== Macaca mulatta Brain enriched myelin associated protein 1 (BCAS1) [A0A1D5Q6D0] ==

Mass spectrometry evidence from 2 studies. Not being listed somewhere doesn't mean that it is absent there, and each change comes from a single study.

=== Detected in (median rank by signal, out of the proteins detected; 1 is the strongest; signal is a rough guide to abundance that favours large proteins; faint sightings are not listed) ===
hypothalamus [#460 of 6100 (1 study)]
stomach [#1400 of 6600 (1 study)]
primary visual cortex [#600 of 1200 (1 study)]
supramarginal gyrus [#1400 of 6200 (1 study)]
hippocampus [#1400 of 5800 (1 study)]
dorsolateral prefrontal cortex [#620 of 1100 (1 study)]
ileocecum [#1700 of 5300 (1 study)]
superior temporal gyrus [#2200 of 6000 (1 study)]
frontal pole [#2300 of 6000 (1 study)]
cecum [#2600 of 6500 (1 study)]
duodenum [#3500 of 5900 (1 study)]